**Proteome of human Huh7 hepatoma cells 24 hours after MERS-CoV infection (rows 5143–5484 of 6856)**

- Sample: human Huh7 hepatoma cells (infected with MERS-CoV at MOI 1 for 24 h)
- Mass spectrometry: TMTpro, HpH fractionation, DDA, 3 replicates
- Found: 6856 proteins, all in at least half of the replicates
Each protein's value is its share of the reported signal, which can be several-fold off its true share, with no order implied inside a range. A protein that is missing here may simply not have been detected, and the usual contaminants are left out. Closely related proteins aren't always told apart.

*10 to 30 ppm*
symbol	accession	protein name
ABHD11	Q8NFV4	sn-1-specific diacylglycerol lipase ABHD11
ABHD4	Q8TB40	(Lyso)-N-acylphosphatidylethanolamine lipase
ABL1	P00519	Tyrosine-protein kinase ABL1
ABRAXAS1	Q6UWZ7	BRCA1-A complex subunit Abraxas 1
ACOX2	Q99424	Peroxisomal acyl-coenzyme A oxidase 2
AFF1	P51825	AF4/FMR2 family member 1
AGAP3	Q96P47	Arf-GAP with GTPase, ANK repeat and PH domain-containing protein 3
AIDA	Q96BJ3	Axin interactor, dorsalization-associated protein
AKR1D1	P51857	Aldo-keto reductase family 1 member D1
AKT1	P31749	RAC-alpha serine/threonine-protein kinase
AKTIP	Q9H8T0	AKT-interacting protein
ALG3	Q92685	Dol-P-Man:Man(5)GlcNAc(2)-PP-Dol alpha-1,3-mannosyltransferase
ALKBH1	Q13686	Nucleic acid dioxygenase ALKBH1
AMOTL2	Q9Y2J4	Angiomotin-like protein 2
AP1AR	Q63HQ0	AP-1 complex-associated regulatory protein
APC	P25054	Adenomatous polyposis coli protein
ARAF	P10398	Serine/threonine-protein kinase A-Raf
ARL6IP4	Q66PJ3	ADP-ribosylation factor-like protein 6-interacting protein 4
ATAD5	Q96QE3	ATPase family AAA domain-containing protein 5
ATG12	O94817	Ubiquitin-like protein ATG12
AVEN	Q9NQS1	Cell death regulator Aven
B3GNT2	Q9NY97	N-acetyllactosaminide beta-1,3-N-acetylglucosaminyltransferase 2
BABAM2	Q9NXR7	BRISC and BRCA1-A complex member 2
BCORL1	Q5H9F3	BCL-6 corepressor-like protein 1
BIN3	Q9NQY0	Bridging integrator 3
BIRC2	Q13490	Baculoviral IAP repeat-containing protein 2
BLOC1S5	Q8TDH9	Biogenesis of lysosome-related organelles complex 1 subunit 5
BORCS5	Q969J3	BLOC-1-related complex subunit 5
BORCS6	Q96GS4	BLOC-1-related complex subunit 6
C11orf68	Q9H3H3	UPF0696 protein C11orf68
C17orf75	Q9HAS0	Protein Njmu-R1
C4A	P0C0L4	Complement C4-A
CAPN2	P17655	Calpain-2 catalytic subunit
CASP10	Q92851	Caspase-10
CBL	P22681	E3 ubiquitin-protein ligase CBL
CBR4	Q8N4T8	3-oxoacyl-[acyl-carrier-protein] reductase
CCDC127	Q96BQ5	Coiled-coil domain-containing protein 127
CCDC88C	Q9P219	Protein Daple
CCNA2	P20248	Cyclin-A2
CCNT2	O60583	Cyclin-T2
CDC42BPA	Q5VT25	Serine/threonine-protein kinase MRCK alpha
CEBPB	P17676	CCAAT/enhancer-binding protein beta
CENPU	Q71F23	Centromere protein U
CEP78	Q5JTW2	Centrosomal protein of 78 kDa
CFH	P08603	Complement factor H
CHCHD1	Q96BP2	Small ribosomal subunit protein mS37
CHCHD4	Q8N4Q1	Mitochondrial intermembrane space import and assembly protein 40
CHD6	Q8TD26	Chromodomain-helicase-DNA-binding protein 6
CIAO2A	Q9H5X1	Cytosolic iron-sulfur assembly component 2A
CIC	Q96RK0	Protein capicua homolog
CIR1	Q86X95	Corepressor interacting with RBPJ 1
CKMT1A	P12532	Creatine kinase U-type, mitochondrial
CLCN3	P51790	H(+)/Cl(-) exchange transporter 3
CLYBL	Q8N0X4	Citramalyl-CoA lyase, mitochondrial
CMBL	Q96DG6	Carboxymethylenebutenolidase homolog
CNOT6	Q9ULM6	CCR4-NOT transcription complex subunit 6
CPEB4	Q17RY0	Cytoplasmic polyadenylation element-binding protein 4
CPQ	Q9Y646	Carboxypeptidase Q
CRYBG3	Q68DQ2	Very large A-kinase anchor protein
CTU1	Q7Z7A3	Cytoplasmic tRNA 2-thiolation protein 1
CWC25	Q9NXE8	Pre-mRNA-splicing factor CWC25 homolog
CXorf38	Q8TB03	Uncharacterized protein CXorf38
CYP39A1	Q9NYL5	24-hydroxycholesterol 7-alpha-hydroxylase
DCAF11	Q8TEB1	DDB1- and CUL4-associated factor 11
DCAF16	Q9NXF7	DDB1- and CUL4-associated factor 16
DCUN1D3	Q8IWE4	DCN1-like protein 3
DENND5B	Q6ZUT9	DENN domain-containing protein 5B
DERPC	P0CG12	Decreased expression in renal and prostate cancer protein
DESI2	Q9BSY9	Deubiquitinase DESI2
DIP2A	Q14689	Disco-interacting protein 2 homolog A
DIPK1A	Q5T7M9	Divergent protein kinase domain 1A
DMGDH	Q9UI17	Dimethylglycine dehydrogenase, mitochondrial
DNAJB14	Q8TBM8	DnaJ homolog subfamily B member 14
DNAJB2	P25686	DnaJ homolog subfamily B member 2
DOHH	Q9BU89	Deoxyhypusine hydroxylase
DPM3	Q9P2X0	Dolichol-phosphate mannosyltransferase subunit 3
DPY19L4	Q7Z388	Probable C-mannosyltransferase DPY19L4
DPYD	Q12882	Dihydropyrimidine dehydrogenase [NADP(+)]
DRAP1	Q14919	Dr1-associated corepressor
DROSHA	Q9NRR4	Ribonuclease 3
DSCC1	Q9BVC3	Sister chromatid cohesion protein DCC1
DTX3L	Q8TDB6	E3 ubiquitin-protein ligase DTX3L
EAPP	Q56P03	E2F-associated phosphoprotein
EDEM1	Q92611	ER degradation-enhancing alpha-mannosidase-like protein 1
EEF1AKMT2	Q5JPI9	EEF1A lysine methyltransferase 2
EEF1AKMT4	P0DPD7	EEF1A lysine methyltransferase 4
EIF2AK4	Q9P2K8	eIF-2-alpha kinase GCN2
ENDOG	Q14249	Endonuclease G, mitochondrial
ENO2	P09104	Gamma-enolase
ENTPD4	Q9Y227	Ectonucleoside triphosphate diphosphohydrolase 4
EP300	Q09472	Histone acetyltransferase p300
ERO1B	Q86YB8	ERO1-like protein beta
FCGRT	P55899	IgG receptor FcRn large subunit p51
FCHO2	Q0JRZ9	F-BAR domain only protein 2
FCSK	Q8N0W3	L-fucose kinase
FGFR2	P21802	Fibroblast growth factor receptor 2
FIGNL1	Q6PIW4	Fidgetin-like protein 1
FKRP	Q9H9S5	Ribitol 5-phosphate transferase FKRP
FMO5	P49326	Flavin-containing monooxygenase 5
FTCD	O95954	Formimidoyltransferase-cyclodeaminase
GAB1	Q13480	GRB2-associated-binding protein 1
GALC	P54803	Galactocerebrosidase
GAN	Q9H2C0	Gigaxonin
GBA3	Q9H227	Cytosolic beta-glucosidase
GCFC2	P16383	Intron Large complex component GCFC2
GCHFR	P30047	GTP cyclohydrolase 1 feedback regulatory protein
GEMIN8	Q9NWZ8	Gem-associated protein 8
GFPT2	O94808	Glutamine--fructose-6-phosphate aminotransferase [isomerizing] 2
GJB1	P08034	Gap junction beta-1 protein
GLRX5	Q86SX6	Glutaredoxin-related protein 5, mitochondrial
GMIP	Q9P107	GEM-interacting protein
GMNN	O75496	Geminin
GNB1L	Q9BYB4	Guanine nucleotide-binding protein subunit beta-like protein 1
GNPDA2	Q8TDQ7	Glucosamine-6-phosphate deaminase 2
GOLGA8B	A8MQT2	Golgin subfamily A member 8B
GPATCH3	Q96I76	G patch domain-containing protein 3
GPS2	Q13227	G protein pathway suppressor 2
GPX1	P07203	Glutathione peroxidase 1
GRB10	Q13322	Growth factor receptor-bound protein 10
GRB7	Q14451	Growth factor receptor-bound protein 7
GSTA1	P08263	Glutathione S-transferase A1
GTF2A1	P52655	Transcription initiation factor IIA subunit 1
GTF2H2	Q13888	General transcription factor IIH subunit 2
GYS2	P54840	Glycogen [starch] synthase, liver
HAUS2	Q9NVX0	HAUS augmin-like complex subunit 2
HDHD2	Q9H0R4	Haloacid dehalogenase-like hydrolase domain-containing protein 2
HLCS	P50747	Biotin--protein ligase
HNRNPCL1	O60812	Heterogeneous nuclear ribonucleoprotein C-like 1
HS1BP3	Q53T59	HCLS1-binding protein 3
HTRA2	O43464	Serine protease HTRA2, mitochondrial
INO80B	Q9C086	INO80 complex subunit B
INO80E	Q8NBZ0	INO80 complex subunit E
IPO13	O94829	Importin-13
IRAK4	Q9NWZ3	Interleukin-1 receptor-associated kinase 4
ISCA2	Q86U28	Iron-sulfur cluster assembly 2 homolog, mitochondrial
ISOC2	Q96AB3	Isochorismatase domain-containing protein 2
JMJD1C	Q15652	Probable JmjC domain-containing histone demethylation protein 2C
JUN	P05412	Transcription factor Jun
KAT14	Q9H8E8	Cysteine-rich protein 2-binding protein
KAT6A	Q92794	Histone acetyltransferase KAT6A
KDM3A	Q9Y4C1	Lysine-specific demethylase 3A
KDM5A	P29375	Lysine-specific demethylase 5A
KIF16B	Q96L93	Kinesin-like protein KIF16B
KIFC3	Q9BVG8	Kinesin-like protein KIFC3
KLF16	Q9BXK1	Krueppel-like factor 16
KMT2A	Q03164	Histone-lysine N-methyltransferase 2A
KRIT1	O00522	Krev interaction trapped protein 1
LAGE3	Q14657	EKC/KEOPS complex subunit LAGE3
LDLRAP1	Q5SW96	Low density lipoprotein receptor adapter protein 1
LIPC	P11150	Hepatic triacylglycerol lipase
LMCD1	Q9NZU5	LIM and cysteine-rich domains protein 1
LRIF1	Q5T3J3	Ligand-dependent nuclear receptor-interacting factor 1
LZTS2	Q9BRK4	Leucine zipper putative tumor suppressor 2
MACROD1	Q9BQ69	ADP-ribose glycohydrolase MACROD1
MAN2A2	P49641	Alpha-mannosidase 2x
MAP1LC3B	Q9GZQ8	Microtubule-associated protein 1 light chain 3 beta
MAP3K2	Q9Y2U5	Mitogen-activated protein kinase kinase kinase 2
MARVELD2	Q8N4S9	MARVEL domain-containing protein 2
MASTL	Q96GX5	Serine/threonine-protein kinase greatwall
MBD4	O95243	Methyl-CpG-binding domain protein 4
MBNL3	Q9NUK0	Muscleblind-like protein 3
MCC	P23508	Colorectal mutant cancer protein
MED20	Q9H944	Mediator of RNA polymerase II transcription subunit 20
METTL5	Q9NRN9	rRNA N(6)-adenosine-methyltransferase METTL5
MID1IP1	Q9NPA3	Mid1-interacting protein 1
MINK1	Q8N4C8	Misshapen-like kinase 1
MLST8	Q9BVC4	Target of rapamycin complex subunit LST8
MMS22L	Q6ZRQ5	Protein MMS22-like
MOCS2	O96007	Molybdopterin synthase catalytic subunit
MOCS3	O95396	Adenylyltransferase and sulfurtransferase MOCS3
MRPL42	Q9Y6G3	Large ribosomal subunit protein mL42
MTERF4	Q7Z6M4	Transcription termination factor 4, mitochondrial
MTFR1L	Q9H019	Mitochondrial fission regulator 1-like
MTHFSD	Q2M296	Methenyltetrahydrofolate synthase domain-containing protein
MTR	Q99707	Methionine synthase
MTRES1	Q9P0P8	Mitochondrial transcription rescue factor 1
MYD88	Q99836	Myeloid differentiation primary response protein MyD88
MYO19	Q96H55	Unconventional myosin-XIX
MYO7A	Q13402	Unconventional myosin-VIIa
NAA11	Q9BSU3	N-alpha-acetyltransferase 11
NADSYN1	Q6IA69	Glutamine-dependent NAD(+) synthetase
NARF	Q9UHQ1	Nuclear prelamin A recognition factor
NAT8	Q9UHE5	N-acetyltransferase 8
NAXD	Q8IW45	ATP-dependent (S)-NAD(P)H-hydrate dehydratase
NFATC2IP	Q8NCF5	NFATC2-interacting protein
NKIRAS1	Q9NYS0	NF-kappa-B inhibitor-interacting Ras-like protein 1
NOL4L	Q96MY1	Nucleolar protein 4-like
NSL1	Q96IY1	Kinetochore-associated protein NSL1 homolog
NSMCE1	Q8WV22	Non-structural maintenance of chromosomes element 1 homolog
OSTM1	Q86WC4	Osteopetrosis-associated transmembrane protein 1
PARP16	Q8N5Y8	Protein mono-ADP-ribosyltransferase PARP16
PCGF6	Q9BYE7	Polycomb group RING finger protein 6
PCIF1	Q9H4Z3	mRNA (2'-O-methyladenosine-N(6)-)-methyltransferase
PCNT	O95613	Pericentrin
PCTP	Q9UKL6	Phosphatidylcholine transfer protein
PDSS1	Q5T2R2	All trans-polyprenyl-diphosphate synthase PDSS1
PEX5	P50542	Peroxisomal targeting signal 1 receptor
PGPEP1	Q9NXJ5	Pyroglutamyl-peptidase 1
PHETA1	Q8N4B1	Sesquipedalian-1
PHLDB3	Q6NSJ2	Pleckstrin homology-like domain family B member 3
PHYHIPL	Q96FC7	Phytanoyl-CoA hydroxylase-interacting protein-like
PIK3AP1	Q6ZUJ8	Phosphoinositide 3-kinase adapter protein 1
PIK3R2	O00459	Phosphatidylinositol 3-kinase regulatory subunit beta
PIP4K2B	P78356	Phosphatidylinositol 5-phosphate 4-kinase type-2 beta
PIPOX	Q9P0Z9	Peroxisomal sarcosine oxidase
PISD	Q9UG56	Phosphatidylserine decarboxylase proenzyme, mitochondrial
PITPNM1	O00562	Membrane-associated phosphatidylinositol transfer protein 1
PLEKHF2	Q9H8W4	Pleckstrin homology domain-containing family F member 2
PLGRKT	Q9HBL7	Plasminogen receptor (KT)
POLR2J	P52435	DNA-directed RNA polymerase II subunit RPB11-a
POLR3F	Q9H1D9	DNA-directed RNA polymerase III subunit RPC6
PPP1CC	P36873	Serine/threonine-protein phosphatase PP1-gamma catalytic subunit
PPP1R14A	Q96A00	Protein phosphatase 1 regulatory subunit 14A
PPP2CB	P62714	Serine/threonine-protein phosphatase 2A catalytic subunit beta isoform
PPP3R1	P63098	Calcineurin subunit B type 1
PRMT7	Q9NVM4	Protein arginine N-methyltransferase 7
PRPF18	Q99633	Pre-mRNA-splicing factor 18
PRPF38B	Q5VTL8	Pre-mRNA-splicing factor 38B
PRR14L	Q5THK1	Protein PRR14L
PTPRA	P18433	Receptor-type tyrosine-protein phosphatase alpha
PTPRJ	Q12913	Receptor-type tyrosine-protein phosphatase eta
PUS3	Q9BZE2	tRNA pseudouridine(38/39) synthase
PYGO2	Q9BRQ0	Pygopus homolog 2
Q6ZSR9	Q6ZSR9	Uncharacterized protein FLJ45252
R3HDM1	Q15032	R3H domain-containing protein 1
RAB12	Q6IQ22	Ras-related protein Rab-12
RAB37	Q96AX2	Ras-related protein Rab-37
RAD9A	Q99638	Cell cycle checkpoint control protein RAD9A
RALGPS2	Q86X27	Ras-specific guanine nucleotide-releasing factor RalGPS2
RAMAC	Q9BTL3	RNA guanine-N7 methyltransferase activating subunit
RAPGEF6	Q8TEU7	Rap guanine nucleotide exchange factor 6
RBBP9	O75884	Serine hydrolase RBBP9
RBFA	Q8N0V3	Putative ribosome-binding factor A, mitochondrial
RBKS	Q9H477	Ribokinase
RBP1	P09455	Retinol-binding protein 1
RBP2	P50120	Retinol-binding protein 2
RCOR2	Q8IZ40	REST corepressor 2
REX1BD	Q96EN9	Required for excision 1-B domain-containing protein
RFX5	P48382	DNA-binding protein RFX5
RHOB	P62745	Rho-related GTP-binding protein RhoB
RIMOC1	A6NDU8	RAB7A-interacting MON1-CCZ1 complex subunit 1
RLF	Q13129	Zinc finger protein Rlf
RNF113A	O15541	E3 ubiquitin-protein ligase RNF113A
RNF167	Q9H6Y7	E3 ubiquitin-protein ligase RNF167
RNF170	Q96K19	E3 ubiquitin-protein ligase RNF170
RNF181	Q9P0P0	E3 ubiquitin-protein ligase RNF181
RPL26L1	Q9UNX3	Ribosomal protein uL24-like
RWDD1	Q9H446	RWD domain-containing protein 1
SECISBP2	Q96T21	Selenocysteine insertion sequence-binding protein 2
SEMA4C	Q9C0C4	Semaphorin-4C
SENP6	Q9GZR1	Sentrin-specific protease 6
SERPINF1	P36955	Pigment epithelium-derived factor
SETMAR	Q53H47	Histone-lysine N-methyltransferase SETMAR
SGO1	Q5FBB7	Shugoshin 1
SH3BP5L	Q7L8J4	SH3 domain-binding protein 5-like
SLC15A4	Q8N697	Solute carrier family 15 member 4
SLC19A1	P41440	Reduced folate transporter
SLC19A3	Q9BZV2	Thiamine transporter 2
SLC22A23	A1A5C7	Solute carrier family 22 member 23
SLC2A13	Q96QE2	Proton myo-inositol cotransporter
SLC2A6	Q9UGQ3	Solute carrier family 2, facilitated glucose transporter member 6
SLC30A10	Q6XR72	Calcium/manganese antiporter SLC30A10
SLC35A2	P78381	UDP-galactose translocator
SLC5A6	Q9Y289	Sodium-dependent multivitamin transporter
SLC7A6OS	Q96CW6	Probable RNA polymerase II nuclear localization protein SLC7A6OS
SNRNP27	Q8WVK2	U4/U6.U5 small nuclear ribonucleoprotein 27 kDa protein
SNRNP35	Q16560	U11/U12 small nuclear ribonucleoprotein 35 kDa protein
SNUPN	O95149	Snurportin-1
SNX13	Q9Y5W8	Sorting nexin-13
SPATA20	Q8TB22	Spermatogenesis-associated protein 20
SPG11	Q96JI7	Spatacsin
SPINT1	O43278	Kunitz-type protease inhibitor 1
SREBF1	P36956	Sterol regulatory element-binding protein 1
SREK1	Q8WXA9	Splicing regulatory glutamine/lysine-rich protein 1
ST3GAL2	Q16842	CMP-N-acetylneuraminate-beta-galactosamide-alpha-2,3-sialyltransferase 2
STARD3NL	O95772	STARD3 N-terminal-like protein
STAT2	P52630	Signal transducer and activator of transcription 2
STK35	Q8TDR2	Serine/threonine-protein kinase 35
SYF2	O95926	Pre-mRNA-splicing factor SYF2
SYNJ1	O43426	Synaptojanin-1
TACC2	O95359	Transforming acidic coiled-coil-containing protein 2
TAF12	Q16514	Transcription initiation factor TFIID subunit 12
TAPBP	O15533	Tapasin
TFAP4	Q01664	Transcription factor AP-4
TGFBR3	Q03167	Transforming growth factor beta receptor type 3
THAP11	Q96EK4	THAP domain-containing protein 11
TIGAR	Q9NQ88	Fructose-2,6-bisphosphatase TIGAR
TIMELESS	Q9UNS1	Protein timeless homolog
TLK1	Q9UKI8	Serine/threonine-protein kinase tousled-like 1
TLN2	Q9Y4G6	Talin-2
TMCC3	Q9ULS5	Transmembrane and coiled-coil domain protein 3
TMCO3	Q6UWJ1	Transmembrane and coiled-coil domain-containing protein 3
TMED8	Q6PL24	Protein TMED8
TMEM176B	Q3YBM2	Transmembrane protein 176B
TMEM179B	Q7Z7N9	Transmembrane protein 179B
TMEM9	Q9P0T7	Proton-transporting V-type ATPase complex assembly regulator TMEM9
TNFRSF10A	O00220	Tumor necrosis factor receptor superfamily member 10A
TNFRSF10B	O14763	Tumor necrosis factor receptor superfamily member 10B
TNFRSF10D	Q9UBN6	Tumor necrosis factor receptor superfamily member 10D
TNRC6A	Q8NDV7	Trinucleotide repeat-containing gene 6A protein
TNRC6B	Q9UPQ9	Trinucleotide repeat-containing gene 6B protein
TPM2	P07951	Tropomyosin beta chain
TRAF2	Q12933	TNF receptor-associated factor 2
TRAPPC12	Q8WVT3	Trafficking protein particle complex subunit 12
TRAPPC14	Q8WVR3	Trafficking protein particle complex subunit 14
TRAPPC5	Q8IUR0	Trafficking protein particle complex subunit 5
TRIM27	P14373	Zinc finger protein RFP
TRIM4	Q9C037	E3 ubiquitin-protein ligase TRIM4
TRMT11	Q7Z4G4	tRNA (guanine(10)-N(2))-methyltransferase TRMT11
TRPT1	Q86TN4	tRNA 2'-phosphotransferase 1
TSC1	Q92574	Hamartin
TSEN2	Q8NCE0	tRNA-splicing endonuclease subunit Sen2
TSEN34	Q9BSV6	tRNA-splicing endonuclease subunit Sen34
TTC5	Q8N0Z6	Tetratricopeptide repeat protein 5
TTK	P33981	Dual specificity protein kinase TTK
TUT4	Q5TAX3	Terminal uridylyltransferase 4
UBIAD1	Q9Y5Z9	UbiA prenyltransferase domain-containing protein 1
UBR7	Q8N806	Putative E3 ubiquitin-protein ligase UBR7
UCK2	Q9BZX2	Uridine-cytidine kinase 2
UPP1	Q16831	Uridine phosphorylase 1
USP16	Q9Y5T5	Ubiquitin carboxyl-terminal hydrolase 16
USP3	Q9Y6I4	Ubiquitin carboxyl-terminal hydrolase 3
USP42	Q9H9J4	Ubiquitin carboxyl-terminal hydrolase 42
USP46	P62068	Ubiquitin carboxyl-terminal hydrolase 46
USP8	P40818	Ubiquitin carboxyl-terminal hydrolase 8
UTP23	Q9BRU9	rRNA-processing protein UTP23 homolog
VAMP3	Q15836	Vesicle-associated membrane protein 3
VARS2	Q5ST30	Valine--tRNA ligase, mitochondrial
VPS72	Q15906	Vacuolar protein sorting-associated protein 72 homolog
WDR4	P57081	tRNA (guanine-N(7)-)-methyltransferase non-catalytic subunit WDR4
WEE1	P30291	Wee1-like protein kinase
XRCC4	Q13426	DNA repair protein XRCC4
YIPF1	Q9Y548	Protein YIPF1
YRDC	Q86U90	Threonylcarbamoyl-AMP synthase
ZBTB5	O15062	Zinc finger and BTB domain-containing protein 5
ZDHHC13	Q8IUH4	Palmitoyltransferase ZDHHC13
ZFX	P17010	Zinc finger X-chromosomal protein
ZNF384	Q8TF68	Zinc finger protein 384
ZNF574	Q6ZN55	Zinc finger protein 574
ZNF681	Q96N22	Zinc finger protein 681
ZNF93	P35789	Zinc finger protein 93
ZSCAN2	Q7Z7L9	Zinc finger and SCAN domain-containing protein 2